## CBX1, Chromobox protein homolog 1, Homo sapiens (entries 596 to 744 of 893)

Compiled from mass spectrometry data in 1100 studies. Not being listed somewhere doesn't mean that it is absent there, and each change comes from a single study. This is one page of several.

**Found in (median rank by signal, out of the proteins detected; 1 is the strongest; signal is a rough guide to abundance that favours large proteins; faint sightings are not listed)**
OKF6/TERT1 cells | no. 2600 of 4100 (1 study)
Ewing sarcoma cells | no. 3400 of 7300 (1 study)
liver spheroids | no. 3100 of 5900 (1 study)
tonsil | no. 2900 of 5000 (1 study)
endothelial cells | no. 2700 of 4300 (1 study)
giant cell tumor of bone cells | no. 3400 of 7000 (1 study)
jejunal mucosa | no. 3300 of 6400 (1 study)
bronchial epithelial cells (Homo sapiens with Severe acute respiratory syndrome-related coronavirus) | no. 3000 of 5400 (1 study)
induced regulatory T cells | no. 2400 of 3500 (1 study)
frontal cortex | no. 2900 of 5100 (2 studies, 2300 to 3600)
dermal fibroblasts | no. 3200 of 5800 (7 studies, 810 to 3500)
osteosarcoma cells | no. 3500 of 7100 (1 study)
HLE-B3 cells | no. 2900 of 4600 (1 study)
cardiac fibroblasts | no. 2600 of 3900 (1 study)
bone marrow mesenchymal stromal cells | no. 2900 of 4800 (2 studies, 2600 to 3300)
H4 cells | no. 3000 of 5100 (1 study)
HFF-1 cells (Homo sapiens with Human betaherpesvirus 5) | no. 3000 of 5100 (1 study)
THP-1 cells (Homo sapiens with Semliki Forest virus) | no. 3000 of 4900 (1 study)
liver sinusoidal endothelial cells | no. 3600 of 6800 (1 study)
intestinal organoid monolayers (Homo sapiens with microbial community) | no. 3500 of 6300 (1 study)
WaGa cells (Homo sapiens with Merkel cell polyomavirus) | no. 2900 of 4200 (1 study)
dermal lymphatic endothelial cells | no. 3100 of 4600 (1 study)
bone marrow mesenchymal stem cells | no. 3300 of 5500 (2 studies, 2400 to 4300)
foreskin fibroblasts | no. 3900 of 7200 (1 study)
ME-1 cells | no. 3500 of 5800 (1 study)
brain | no. 3400 of 5500 (2 studies, 2600 to 4200)
right atrium | no. 3300 of 5300 (1 study)
cholangiocytes | no. 4000 of 7500 (1 study)
cancer-associated fibroblasts | no. 3800 of 6700 (2 studies, 3000 to 4500)
Huh7 cells (Homo sapiens with MERS coronavirus) | no. 3900 of 6900 (1 study)
left atrium | no. 3400 of 5300 (1 study)
transplanted colon organoids | no. 3300 of 4700 (1 study)
VL-17A cells | no. 3800 of 6100 (1 study)
K029A cells | no. 4000 of 6600 (1 study)
TEX cells | no. 4000 of 6800 (1 study)
skin organoid epidermis | no. 4100 of 7100 (1 study)
left ventricle | no. 3900 of 6100 (2 studies, 3400 to 4400)
temporal cortex | no. 3600 of 5300 (1 study)
HFFF2 cells (Homo sapiens with Human betaherpesvirus 5) | no. 4200 of 6800 (1 study)
kidney tubulointerstitium | no. 4200 of 6800 (1 study)
jejunal enteroids | no. 4200 of 6700 (1 study)
OCI-Ly1 cells | no. 4600 of 7900 (1 study)
myocardium | no. 4000 of 6000 (1 study)
HFFF2 cells | no. 4500 of 6700 (1 study)
osteoblasts | no. 4600 of 7100 (1 study)
A549-hACE2 cells (Homo sapiens with Severe acute respiratory syndrome coronavirus 2) | no. 4700 of 6700 (1 study)

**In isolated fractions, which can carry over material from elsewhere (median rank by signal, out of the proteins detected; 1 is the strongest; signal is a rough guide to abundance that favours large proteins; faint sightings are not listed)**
A549 cells, nucleus | no. 52 of 1500 (1 study)
U2OS cells, chromatin | no. 180 of 3600 (2 studies, 140 to 220)
U2OS cells, microtubule-enriched residue | no. 170 of 2800 (1 study)
SH-SY5Y cells, extracellular neuromelanin-like granules | no. 160 of 1900 (1 study)
HEK293F cells, nucleus | no. 280 of 5100 (1 study)
fetal cortex cerebroids, cellular CHAPS-soluble fraction | no. 240 of 2700 (1 study)
KBM-7 cells, chromatin | no. 260 of 3200 (1 study)
NCI-H358 tumoroids, extracellular matrix extract | no. 230 of 2500 (1 study)
U2OS cells, nucleus | no. 230 of 2300 (2 studies, 34 to 420)
OMM2.5 cells, extracellular vesicles | no. 220 of 1600 (1 study)
fetal cortex cerebroids, soluble ECM fraction | no. 330 of 2800 (1 study)
HEK293 cells, Sarkosyl-soluble fraction | no. 380 of 3300 (1 study)
HL-60 cells, nucleus | no. 250 of 1300 (1 study)
HCT116 cells, cytoplasm | no. 390 of 3200 (1 study)
kidney organoids, extracellular matrix | no. 430 of 3500 (1 study)
MDA-MB-231 cells, nucleus | no. 590 of 4600 (1 study)
pancreatic ductal adenocarcinoma cells, secretome | no. 490 of 3100 (1 study)
HEK293 cells, chromatin | no. 590 of 4500 (1 study)
aorta, anion exchange early peak | no. 300 of 1200 (1 study)
HCT116 cells, nucleus | no. 530 of 3100 (2 studies, 400 to 660)
MDA-MB-231 cells, membranes | no. 630 of 4300 (1 study)
retina, lysis buffer extract | no. 640 of 4400 (1 study)
WI-26 fibroblasts, culture medium | no. 430 of 2000 (1 study)
IMR-90 cells, soluble fraction | no. 850 of 7100 (1 study)
Man-13 embryonic stem cells, culture medium | no. 520 of 2300 (1 study)
induced pluripotent stem cells, culture medium | no. 440 of 1600 (1 study)
engineered vascular tissue, soluble extract | no. 1000 of 8100 (1 study)
naive pluripotent stem cells, chromatin | no. 880 of 5600 (1 study)
fibroblasts, nucleus (Homo sapiens with Murine respirovirus) | no. 1000 of 6600 (1 study)
fibroblasts, nucleus | no. 1000 of 6600 (1 study)
RPE1 cells, DNA-protein cross-links | no. 600 of 2200 (1 study)
foreskin fibroblasts, nucleus | no. 870 of 4500 (1 study)
MIA PaCa-2 cells, culture medium | no. 660 of 2500 (1 study)
HCT116 cells, culture medium | no. 670 of 2500 (1 study)
HEK293 cells, culture medium | no. 690 of 2500 (1 study)
MIA PaCa-2 cells, membranes | no. 660 of 2300 (1 study)
PC-3 cells, membranes | no. 960 of 4600 (1 study)
BEAS-2B cells, cytoplasm | no. 880 of 3800 (1 study)
SW480 cells, culture medium | no. 1000 of 5100 (1 study)
HEK293 cells, cytosol | no. 870 of 3500 (1 study)
ASC52telo cells, extracellular vesicles | no. 900 of 3700 (1 study)
BLaER1 cells, chromatin | no. 1000 of 4800 (1 study)
hippocampus, lysis buffer extract | no. 1100 of 4300 (1 study)
HEK293 cells, nucleoplasm | no. 980 of 3400 (1 study)
pancreatic cancer cell lines, cell surface | no. 1000 of 3600 (1 study)
BEAS-2B cells, nucleus | no. 1100 of 3600 (1 study)
fibroblasts, cytosol (Homo sapiens with Murine respirovirus) | no. 1400 of 5900 (1 study)
HEK293T cells, microsomes | no. 1400 of 5600 (1 study)
fibroblasts, cytosol | no. 1400 of 6100 (1 study)
RPE1 cells, chromatin | no. 1400 of 4600 (1 study)
HBEC34-KT cells, culture medium | no. 1500 of 5000 (1 study)
engineered vascular tissue, ECM-enriched extract (guanidine) | no. 1900 of 7800 (1 study)

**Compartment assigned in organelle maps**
nucleus | NCI-H1568 cells, NCI-H1975 cells, U2OS cells, HEK293 cells, SGBS preadipocytes, HCT116 cells
nucleus, including speckles | HCC827 cells, NCI-H322 cells, U251 cells

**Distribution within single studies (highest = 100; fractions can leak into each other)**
prostate cancer cell lines 100, bone cancer cell lines 95, autonomic ganglia cancer cell lines 85, haematopoietic and lymphoid cancer cell lines 77, down to kidney cancer cell lines 35
MCF7 cells 100, LCC2 cells 67, HCC1187 cells 54, HCC1954 cells 50, down to SK-BR-3 cells 29
HCC1419 cells 100, MCF7 cells 96, HCC1143 cells 70, HCC38 cells 53, down to MDA-MB-157 cells 37
embryoid bodies 100, induced pluripotent stem cells 55, foreskin fibroblasts 40
embryoid bodies 100, embryonic stem cells 75, foreskin fibroblasts 43
embryoid bodies 100, embryonic stem cells 86, foreskin fibroblasts 50
Caki-1 cells 100, A-498 cells 87, ACHN cells 74, ECRF24 cells 70, down to Caki-2 cells 42
Kasumi-1 cells 100, PL-21 cells 82, EOL-1 cells 81, SIG-M5 cells 77, down to ME-1 cells 24
SK-MEL-1 cells 100, SH-4 cells 88, RPMI-7951 cells 51, SK-MEL-3 cells 51, down to G-361 cells 33
embryonic stem cells 100, 2102Ep cells 88, foreskin fibroblasts 24
SK-N-AS cells 100, HEK293T cells 92, Jurkat cells 68, CAL-33 cells 41
HCT116 cells 100, HEK293T cells 71, U2OS cells 70, RPE1 cells 49
Hep3B cells 100, Huh7 cells 97, PH5CH hepatocytes 73, SNU-387 cells 64, down to PLC/PRF/5 cells 24
MCF7 cells 100, LPS141 cells 51, A431 cells 50, NCI-H2030 cells 44, down to K562 cells 31
PANC-1 cells 100, HPAC cells 84, MIA PaCa-2 cells 77, Panc 10.05 cells 39, down to SW1990 cells 5
Hep3B cells 100, Huh7 cells 98, PH5CH cells 73, PH5CH-LTm cells 68, down to PLC/PRF/5 cells 24
NCI-H23 cells culture medium 100, NCI-H1975 cells culture medium 71, NCI-H1437 cells culture medium 44
GIN8 cells 100, GIN28 cells 79, astrocytes 54, GIN31 cells 31
NIH:OVCAR-3 cells 100, SK-OV-3 cells 96, IGROV1 cells 82, A2780 cells 68, down to JHOC-5 cells 41
fractions of neural stem cells: nucleus 100, whole 20, cytosol 8
fractions of aorta: anion exchange early peak 100, whole extract 6, anion exchange late peak 3
fractions of MDA-MB-231 cells: large extracellular vesicles 100, small extracellular vesicles 12, blebbisomes 11, motile vesicles 7

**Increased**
human A375 melanoma cells; gemcitabine (20 nM, 24 h) vs untreated: 1.6x (n=3)
human A375 melanoma cells; riboflavin-deficient vs 1 µM riboflavin medium, 144 h: 2.4x (n=5)
primary human brain astrocytes cultured from healthy cortical tissue; SARS-CoV-2 infection vs mock: 1.3x (n=3)
primary human brain astrocytes cultured from healthy cortical tissue; HIV-1 and SARS-CoV-2 co-infection vs mock: 1.8x (n=3)
brain microvessels isolated from post-mortem human cortex; development group (neonates and infants) vs children and adults: 2.4x (n=10)
human cerebral organoids derived from stem cells; day 25 vs day 0 of differentiation: 1.4x (n=4)
cultured human cells (FamC set); Torin plus CK2 inhibitor vs Torin alone: 1.5x (n=4)
cultured human cells; FBL knockdown vs scrambled control, 48 h: 1.4x (n=3)
cultured human cells; FBL knockdown vs scrambled control, 96 h: 1.6x (n=3)
embryoid bodies differentiated from human hi12 iPSCs vs human hi12 induced pluripotent stem cells; embryoid bodies vs iPSCs: 1.8x (n=3)
embryoid bodies differentiated from human H9 embryonic stem cells vs human H9 embryonic stem cells; embryoid body differentiation vs undifferentiated stem cells: 1.3x (n=3)
patient-derived GNS166 glioma stem cells cultured as adherent neural stem cell cultures; 5 µM FRB44 vs untreated: 1.7x (n=4)
human GSC456 glioblastoma stem cells; YRDC knockdown vs control knockdown, both in high threonine medium: 1.6x (n=4)
human HAP1 cells; NUP58 hypomorphic mutant clones vs empty vector control, both early passage: 1.3x (n=3)
H9 human embryonic stem cells differentiating into induced neurons by NGN2 induction; day 8 vs day 0 of neuronal differentiation: 1.3x (n=2)
day-12 induced neurons derived from human H9 embryonic stem cells; FAM134A/B/C, TEX264 and CCPG1 quintuple knockout vs wild type: 1.5x (n=3)
day-12 induced neurons derived from human H9 embryonic stem cells; CCPG1 loss added to FAM134A/B/C and TEX264 quadruple knockout (quintuple vs quadruple knockout): 1.5x (n=3)
human iPSC-derived NGN2-induced glial-free excitatory neurons (igNeurons) differentiated from iPSCs; 9 days of differentiation vs undifferentiated iPSCs: 1.8x (n=3)
human induced pluripotent stem cells 201B7 vs human dermal fibroblasts HDF1388 in culture; iPSC 201B7 vs parental dermal fibroblasts: 3.1x (n=3)
human NGN3-inducible iPSC-derived neurons (NGN3m line) differentiated in culture; day 3 vs day 0 of doxycycline-induced NGN3 differentiation: 1.6x (n=3)
human NGN3-inducible iPSC-derived neurons (NGN3m line) differentiated in culture; day 5 vs day 0 of doxycycline-induced NGN3 differentiation: 1.6x (n=3)
human Ff-I01 iPSCs differentiated into hepatocyte-like cells in 2D culture; day 7 of differentiation vs day 0 iPSCs: 1.7x (n=3)
human Ff-I01 iPSCs differentiated into hepatocyte-like cells in 2D culture; day 9 of differentiation vs day 0 iPSCs: 1.6x (n=3)
RIPA-soluble protein fraction of human liver tissue; severe alcohol-related hepatitis vs healthy liver: 7x (n=11)
RIPA-soluble protein fraction of human liver tissue; alcohol-related cirrhosis vs healthy liver: 7.6x (n=11)
human LM3 hepatocellular carcinoma cells; MALAT1 knockdown vs negative control: quantified only in MALAT1 knockdown (n=3)
human LUHMES cells differentiated towards neurons in culture; day 15 of differentiation vs day 0, wild type: 1.7x (n=3)